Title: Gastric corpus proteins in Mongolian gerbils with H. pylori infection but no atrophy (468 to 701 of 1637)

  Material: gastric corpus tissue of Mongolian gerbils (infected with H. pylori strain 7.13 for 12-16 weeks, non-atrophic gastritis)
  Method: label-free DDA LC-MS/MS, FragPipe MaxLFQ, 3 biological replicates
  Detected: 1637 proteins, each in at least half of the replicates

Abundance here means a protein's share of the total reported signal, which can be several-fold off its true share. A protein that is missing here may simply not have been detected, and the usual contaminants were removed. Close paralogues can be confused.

468. XP_021494852.1 (centromere protein V) | 220 ppm
469. XP_021505278.1 (coatomer subunit beta) | 220 ppm
470. XP_021516240.1 (aquaporin-4 isoform X1) | 220 ppm
471. XP_006976104.1 (proteasome subunit alpha type-7) | 220 ppm
472. XP_021500049.1 (sorting nexin-3 isoform X1) | 220 ppm
473. XP_021486451.1 (heterochromatin protein 1-binding protein 3 isoform X3) | 220 ppm
474. XP_021513205.1 (polyadenylate-binding protein 1) | 220 ppm
475. XP_021496995.1 (adenosylhomocysteinase 3 isoform X2) | 220 ppm
476. XP_021496914.1 (radixin isoform X1) | 220 ppm
477. NP_001007505.1 (ras-related protein Rab-14) | 220 ppm
478. XP_021520496.1 (four and a half LIM domains protein 1 isoform X3) | 220 ppm
479. XP_021482505.1 (cordon-bleu protein-like 1) | 220 ppm
480. XP_021490291.1 (fibrinogen alpha chain) | 220 ppm
481. XP_021503751.1 (high mobility group protein B2) | 220 ppm
482. Sec22b (Vesicle-trafficking protein SEC22b) from Rattus norvegicus | 220 ppm
483. XP_021492435.1 (KH domain-containing, RNA-binding, signal transduction-associated protein 1) | 220 ppm
484. XP_021516500.1 (MICOS complex subunit MIC26) | 220 ppm
485. XP_021491395.1 (T-complex protein 1 subunit alpha) | 220 ppm
486. XP_021504186.1 (NADH-ubiquinone oxidoreductase 75 kDa subunit, mitochondrial) | 220 ppm
487. XP_021508456.1 (leucine-rich PPR motif-containing protein, mitochondrial) | 210 ppm
488. XP_021506446.1 (guanine nucleotide-binding protein) | 210 ppm
489. XP_021493765.1 (NADH dehydrogenase [ubiquinone] 1 alpha subcomplex subunit 13) | 210 ppm
490. XP_021511736.1 (CD166 antigen isoform X1) | 210 ppm
491. XP_011735389.1 (ras-related protein Rap-1A isoform X3) | 210 ppm
492. XP_021500990.1 (RNA binding motif protein, X-linked-like-1) | 210 ppm
493. Hnrnpa3 (Heterogeneous nuclear ribonucleoprotein A3) from Rattus norvegicus | 210 ppm
494. RAB2A (Ras-related protein Rab-2A) from Canis lupus | 210 ppm
495. XP_021518271.1 (multifunctional protein ADE2) | 210 ppm
496. XP_021494780.1 (PDZ and LIM domain protein 7 isoform X1) | 210 ppm
497. XP_021519595.1 (protein-glutamine gamma-glutamyltransferase 2) | 210 ppm
498. XP_021485695.1 (high mobility group protein HMG-I/HMG-Y isoform X1) | 210 ppm
499. WP_063516867.1 (30S ribosomal protein S4) | 210 ppm
500. XP_021502587.1 (selenocysteine lyase isoform X2) | 210 ppm
501. XP_021483123.1 (ATP-dependent RNA helicase DDX3X isoform X1) | 210 ppm
502. XP_021482191.1 (apoptosis-inducing factor 1, mitochondrial isoform X1) | 210 ppm
503. Prpf19 (Pre-mRNA-processing factor 19) from Mus musculus | 200 ppm
504. RACK1 (Small ribosomal subunit protein RACK1) from Gallus gallus | 200 ppm
505. XP_021509188.1 (secretory carrier-associated membrane protein 2 isoform X1) | 200 ppm
506. XP_021507431.1 (T-complex protein 1 subunit epsilon) | 200 ppm
507. XP_021488368.1 (drebrin-like protein isoform X1) | 200 ppm
508. XP_021484157.1 (mucin-6-like, partial) | 200 ppm
509. XP_021518520.1 (actin-related protein 3-like) | 200 ppm
510. XP_021512015.1 (vesicle-associated membrane protein 3) | 200 ppm
511. XP_021504951.1 (3-hydroxyisobutyryl-CoA hydrolase, mitochondrial) | 200 ppm
512. XP_021515065.1 (cell surface glycoprotein MUC18 isoform X1) | 200 ppm
513. XP_021487023.1 (sarcoplasmic/endoplasmic reticulum calcium ATPase 2) | 200 ppm
514. XP_021487212.1 (cytochrome c oxidase subunit 5B, mitochondrial) | 200 ppm
515. XP_021516808.1 (carnitine O-palmitoyltransferase 2, mitochondrial) | 200 ppm
516. XP_021493656.1 (E3 ubiquitin-protein ligase NEDD4 isoform X1) | 200 ppm
517. NP_001012828.2 (ubiquitin-conjugating enzyme E2 N) | 190 ppm
518. XP_021494215.1 (eukaryotic translation initiation factor 4 gamma 1 isoform X1) | 190 ppm
519. XP_021506148.1 (voltage-dependent anion-selective channel protein 3 isoform X1) | 190 ppm
520. XP_021513977.1 (enoyl-[acyl-carrier-protein] reductase, mitochondrial isoform X1) | 190 ppm
521. XP_021486586.1 (2,4-dienoyl-CoA reductase, mitochondrial) | 190 ppm
522. XP_021493208.1 (collagen alpha-1(IV) chain) | 190 ppm
523. XP_021518852.1 (annexin A11) | 190 ppm
524. XP_021511536.1 (valine--tRNA ligase) | 190 ppm
525. XP_021501729.1 (coronin-1C) | 190 ppm
526. XP_021491446.1 (glycerol-3-phosphate dehydrogenase 1-like protein) | 190 ppm
527. XP_021502140.1 (matrin-3 isoform X1) | 190 ppm
528. XP_021492486.1 (protein transport protein Sec23B isoform X1) | 190 ppm
529. XP_021488395.1 (protein NipSnap homolog 1) | 190 ppm
530. XP_021494505.1 (coatomer subunit gamma-1) | 180 ppm
531. XP_021505986.1 (dehydrogenase/reductase SDR family member 4) | 180 ppm
532. XP_021483737.1 (thioredoxin) | 180 ppm
533. XP_021486809.1 (adenine phosphoribosyltransferase) | 180 ppm
534. XP_021512150.1 (peroxiredoxin-6) | 180 ppm
535. GNB1 (Guanine nucleotide-binding protein G(I)/G(S)/G(T) subunit beta-1) from Canis lupus | 180 ppm
536. XP_021486606.1 (pituitary tumor-transforming gene 1 protein-interacting protein) | 180 ppm
537. XP_021482452.1 (tRNA-splicing ligase RtcB homolog) | 180 ppm
538. XP_021515357.1 (transmembrane emp24 domain-containing protein 9) | 180 ppm
539. XP_021495374.1 (microtubule-associated protein RP/EB family member 1) | 180 ppm
540. XP_021489919.1 (endoplasmic reticulum metallopeptidase 1 isoform X1) | 180 ppm
541. XP_021489767.1 (protein TFG isoform X1) | 180 ppm
542. XP_021507768.1 (heterogeneous nuclear ribonucleoprotein A1 isoform X1) | 180 ppm
543. XP_021508037.1 (splicing factor 3A subunit 1) | 180 ppm
544. XP_021504290.1 (aspartate--tRNA ligase, cytoplasmic) | 180 ppm
545. XP_021483058.1 (transcription factor A, mitochondrial-like) | 180 ppm
546. XP_021517525.1 (NAD(P)H-hydrate epimerase) | 180 ppm
547. XP_021489976.1 (coiled-coil domain-containing protein 47) | 180 ppm
548. XP_021493658.1 (SH2 domain-containing protein 4A) | 180 ppm
549. XP_021505726.1 (annexin A3) | 180 ppm
550. XP_021482835.1 (non-POU domain-containing octamer-binding protein) | 170 ppm
551. XP_021498241.1 (echinoderm microtubule-associated protein-like 1 isoform X1) | 170 ppm
552. XP_021505143.1 (chloride intracellular channel protein 5) | 170 ppm
553. XP_021498744.1 (membrane-associated progesterone receptor component 2) | 170 ppm
554. XP_021512842.1 (high mobility group nucleosome-binding domain-containing protein 3 isoform X1) | 170 ppm
555. XP_021503461.1 (Golgi membrane protein 1 isoform X1) | 170 ppm
556. XP_021502527.1 (LIM and SH3 domain protein 1) | 170 ppm
557. XP_021484908.1 (methylcrotonoyl-CoA carboxylase beta chain, mitochondrial, partial) | 170 ppm
558. NP_077373.2 (abl interactor 1) | 170 ppm
559. XP_021499771.1 (testin) | 170 ppm
560. XP_021515975.1 (adenylate kinase isoenzyme 1) | 170 ppm
561. XP_021489306.1 (calpain-2 catalytic subunit) | 170 ppm
562. XP_021491545.1 (eukaryotic translation initiation factor 3 subunit C isoform X1) | 170 ppm
563. XP_021513110.1 (disintegrin and metalloproteinase domain-containing protein 10) | 170 ppm
564. Syncrip (Heterogeneous nuclear ribonucleoprotein Q) from Mus musculus | 170 ppm
565. XP_021509281.1 (electron transfer flavoprotein-ubiquinone oxidoreductase, mitochondrial) | 170 ppm
566. XP_021505762.1 (mucin-1) | 170 ppm
567. XP_021499984.1 (small integral membrane protein 20) | 170 ppm
568. XP_021503383.1 (phosphoglucomutase-2 isoform X1) | 170 ppm
569. XP_021492253.1 (coatomer subunit beta') | 170 ppm
570. XP_021503722.1 (3-ketoacyl-CoA thiolase B, peroxisomal-like) | 170 ppm
571. XP_021491125.1 | 160 ppm
572. XP_021496940.1 (40S ribosomal protein S24, partial) | 160 ppm
573. XP_003509126.1 (guanine nucleotide-binding protein subunit beta-4) | 160 ppm
574. XP_021502791.1 (junctional adhesion molecule A) | 160 ppm
575. RPL10 (Large ribosomal subunit protein uL16) from Papio anubis | 160 ppm
576. XP_021488727.1 (sorbin and SH3 domain-containing protein 1 isoform X4) | 160 ppm
577. XP_021515490.1 (aspartyl/asparaginyl beta-hydroxylase isoform X1) | 160 ppm
578. XP_021499740.1 (NADP-dependent malic enzyme, mitochondrial isoform X1) | 160 ppm
579. XP_021504692.1 (AP-2 complex subunit beta isoform X1) | 160 ppm
580. XP_021510224.1 (laminin subunit alpha-2) | 160 ppm
581. XP_021503680.1 (T-complex protein 1 subunit theta) | 160 ppm
582. XP_021493750.1 (manganese-transporting ATPase 13A1) | 160 ppm
583. XP_021497948.1 (O-acetyl-ADP-ribose deacetylase MACROD1 isoform X3) | 160 ppm
584. XP_021518856.1 (NADH dehydrogenase [ubiquinone] iron-sulfur protein 4, mitochondrial-like) | 160 ppm
585. XP_021490808.1 (aldose reductase-related protein 2) | 160 ppm
586. XP_021497159.1 (sialic acid synthase) | 160 ppm
587. XP_021504538.1 (AP-3 complex subunit delta-1) | 160 ppm
588. XP_021491102.1 (prolactin regulatory element-binding protein) | 160 ppm
589. Sec11c (Signal peptidase complex catalytic subunit SEC11C) from Mus musculus | 160 ppm
590. XP_021497062.1 (acyl-coenzyme A thioesterase 13) | 160 ppm
591. XP_021488775.1 (desmoplakin isoform X1) | 160 ppm
592. XP_021486618.1 (collagen alpha-1(XVIII) chain isoform X1) | 160 ppm
593. XP_021504887.1 (hsp90 co-chaperone Cdc37) | 160 ppm
594. XP_021487705.1 (D-2-hydroxyglutarate dehydrogenase, mitochondrial isoform X1) | 160 ppm
595. XP_021489415.1 (potassium voltage-gated channel subfamily KQT member 1) | 160 ppm
596. Eif2s1 (Eukaryotic translation initiation factor 2 subunit 1) from Rattus norvegicus | 150 ppm
597. XP_021487875.1 (glutaryl-CoA dehydrogenase, mitochondrial isoform X1) | 150 ppm
598. XP_021518169.1 (isobutyryl-CoA dehydrogenase, mitochondrial isoform X1) | 150 ppm
599. XP_021484451.1 (cytochrome b5) | 150 ppm
600. Rpl35a (Large ribosomal subunit protein eL33) from Mus musculus | 150 ppm
601. XP_021487947.1 (peroxiredoxin-2) | 150 ppm
602. XP_021515433.1 (atypical kinase COQ8A, mitochondrial) | 150 ppm
603. XP_021515978.1 (rRNA 2'-O-methyltransferase fibrillarin) | 150 ppm
604. XP_021499463.1 (sodium/hydrogen exchanger 1) | 150 ppm
605. Ywhah (14-3-3 protein eta) from Mus musculus | 150 ppm
606. XP_021494974.1 | 150 ppm
607. XP_021491254.1 (lupus La protein) | 150 ppm
608. XP_021511675.1 (dolichyl-diphosphooligosaccharide--protein glycosyltransferase subunit STT3B) | 150 ppm
609. XP_021515085.1 (lamin-B1) | 150 ppm
610. XP_021507811.1 (V-type proton ATPase subunit B, brain isoform) | 150 ppm
611. XP_021515515.1 (transcription intermediary factor 1-beta) | 150 ppm
612. XP_021501610.1 (mitogen-activated protein kinase 1) | 150 ppm
613. XP_021482429.1 (collagen alpha-1(XII) chain, partial) | 150 ppm
614. XP_021506651.1 (band 4.1-like protein 1 isoform X5) | 150 ppm
615. XP_021497124.1 (lipolysis-stimulated lipoprotein receptor isoform X1) | 150 ppm
616. XP_021497925.1 (atlastin-3) | 150 ppm
617. XP_021515794.1 (GDP-L-fucose synthase) | 150 ppm
618. XP_021489798.1 (isochorismatase domain-containing protein 1) | 150 ppm
619. XP_021490303.1 (protein FAM162A) | 150 ppm
620. XP_021519206.1 (microtubule-associated protein 4 isoform X1) | 150 ppm
621. XP_021511969.1 (serpin H1) | 150 ppm
622. XP_021483119.1 (phosphoglucomutase-like protein 5) | 150 ppm
623. XP_021492193.1 (glutathione reductase, mitochondrial) | 150 ppm
624. XP_021503774.1 (glycine--tRNA ligase) | 140 ppm
625. XP_021489475.1 (prolargin) | 140 ppm
626. XP_021498622.1 (protein transport protein Sec24C isoform X1) | 140 ppm
627. Srsf2 (Serine/arginine-rich splicing factor 2) from Rattus norvegicus | 140 ppm
628. XP_021516256.1 (tenascin isoform X3) | 140 ppm
629. XP_021487475.1 (malectin isoform X1) | 140 ppm
630. XP_021483290.1 (beta-1-syntrophin-like, partial) | 140 ppm
631. XP_021499239.1 (non-histone chromosomal protein HMG-17) | 140 ppm
632. XP_021493090.1 (THO complex subunit 4) | 140 ppm
633. XP_021503704.1 (serine/threonine-protein kinase OSR1) | 140 ppm
634. XP_021509888.1 (dual specificity mitogen-activated protein kinase kinase 1) | 140 ppm
635. XP_021488326.1 (murinoglobulin-2-like) | 140 ppm
636. XP_021492715.1 (tyrosine--tRNA ligase, cytoplasmic isoform X1) | 140 ppm
637. XP_021492650.1 (ubiquitin carboxyl-terminal hydrolase 5 isoform X1) | 140 ppm
638. XP_021513452.1 (redox-regulatory protein FAM213A isoform X1) | 140 ppm
639. XP_021496018.1 (NAD(P) transhydrogenase, mitochondrial-like) | 140 ppm
640. XP_021506263.1 (coatomer subunit alpha isoform X1) | 140 ppm
641. XP_005348170.1 (40S ribosomal protein SA) | 140 ppm
642. XP_021514391.1 (protein NDRG1) | 140 ppm
643. Ppp2r1a (Serine/threonine-protein phosphatase 2A 65 kDa regulatory subunit A alpha isoform) from Mus musculus | 140 ppm
644. XP_021516235.1 (palladin isoform X1) | 140 ppm
645. XP_021514479.1 (alpha-aminoadipic semialdehyde dehydrogenase) | 140 ppm
646. XP_021511542.1 (chloride intracellular channel protein 1) | 140 ppm
647. XP_021520537.1 (methyl-CpG-binding protein 2 isoform X1) | 140 ppm
648. XP_021519395.1 (sorting nexin-2) | 140 ppm
649. XP_021505279.1 (proteasome subunit alpha type-1) | 140 ppm
650. Rab7a (Ras-related protein Rab-7a) from Mus musculus | 140 ppm
651. XP_021503276.1 (EH domain-containing protein 4) | 140 ppm
652. XP_021494898.1 (Golgi reassembly-stacking protein 2) | 140 ppm
653. XP_021486333.1 (kinesin-1 heavy chain-like) | 140 ppm
654. NP_001099657.2 (splicing factor 3B subunit 3) | 140 ppm
655. XP_021485086.1 (UMP-CMP kinase) | 140 ppm
656. XP_021515346.1 (PDZ and LIM domain protein 5 isoform X1) | 140 ppm
657. XP_021500537.1 (histone H1.1) | 140 ppm
658. XP_021485696.1 (aldo-keto reductase family 1 member C13-like) | 140 ppm
659. XP_021508566.1 (MICOS complex subunit Mic19-like) | 140 ppm
660. XP_021513479.1 (melanoma inhibitory activity protein 3 isoform X1) | 140 ppm
661. XP_021514845.1 (ankyrin-3 isoform X1) | 140 ppm
662. XP_021494089.1 (EH domain-containing protein 1) | 140 ppm
663. XP_021502012.1 (laminin subunit alpha-5) | 140 ppm
664. XP_005351388.1 (RNA-binding protein FUS isoform X1) | 140 ppm
665. XP_021487496.1 (complement C3) | 130 ppm
666. XP_021494914.1 (cytoplasmic dynein 1 intermediate chain 2 isoform X3) | 130 ppm
667. XP_021500729.1 (cytoplasmic dynein 1 heavy chain 1) | 130 ppm
668. XP_021490047.1 (aldose 1-epimerase) | 130 ppm
669. XP_021509716.1 (synaptopodin-2-like) | 130 ppm
670. XP_021489444.1 (plasma membrane calcium-transporting ATPase 4 isoform X2) | 130 ppm
671. XP_021498271.1 (4-trimethylaminobutyraldehyde dehydrogenase) | 130 ppm
672. XP_021508616.1 (heat shock 70 kDa protein 4L) | 130 ppm
673. XP_021506518.1 (kinectin) | 130 ppm
674. XP_021483680.1 (septin-6 isoform X1) | 130 ppm
675. XP_021488044.1 (6-phosphogluconate dehydrogenase, decarboxylating) | 130 ppm
676. XP_021519106.1 (glycogen phosphorylase, brain form-like, partial) | 130 ppm
677. XP_021484051.1 (cysteine and histidine-rich domain-containing protein 1) | 130 ppm
678. XP_021507440.1 (aminoacyl tRNA synthase complex-interacting multifunctional protein 2) | 130 ppm
679. XP_006992688.1 (ubiquitin-conjugating enzyme E2 variant 1) | 130 ppm
680. XP_021492762.1 (dnaJ homolog subfamily C member 3) | 130 ppm
681. XP_021507809.1 (nidogen-2) | 130 ppm
682. XP_021505046.1 (threonine--tRNA ligase, cytoplasmic) | 130 ppm
683. XP_021499319.1 (T-complex protein 1 subunit beta) | 130 ppm
684. XP_021499261.1 (methylglutaconyl-CoA hydratase, mitochondrial isoform X2) | 130 ppm
685. XP_021499249.1 (ribosomal protein S6 kinase alpha-1 isoform X1) | 130 ppm
686. XP_021492441.1 (ras-related C3 botulinum toxin substrate 2 isoform X1) | 130 ppm
687. XP_005370422.1 (dynamin-1-like protein isoform X12) | 130 ppm
688. XP_021498573.1 (thioredoxin-related transmembrane protein 2) | 130 ppm
689. XP_021507337.1 (mitochondrial 2-oxoglutarate/malate carrier protein) | 130 ppm
690. XP_021493402.1 (T-complex protein 1 subunit gamma) | 130 ppm
691. XP_021496502.1 (protein kinase C and casein kinase substrate in neurons protein 3 isoform X1) | 130 ppm
692. XP_021518807.1 (eukaryotic translation initiation factor 2 subunit 2 isoform X1) | 130 ppm
693. XP_021488041.1 (lysophosphatidic acid phosphatase type 6) | 130 ppm
694. XP_003510184.1 (RNA-binding protein 14 isoform X1) | 130 ppm
695. XP_021513693.1 (methyltransferase-like protein 7A) | 130 ppm
696. XP_021509871.1 (laminin subunit beta-1 isoform X1) | 130 ppm
697. XP_021514240.1 (epiplakin) | 130 ppm
698. XP_021511142.1 (leukotriene A-4 hydrolase) | 130 ppm
699. XP_021509701.1 (cdc42 effector protein 1) | 130 ppm
700. XP_021488294.1 (V-type proton ATPase subunit E 1) | 130 ppm
701. XP_021511464.1 (alcohol dehydrogenase class-3) | 120 ppm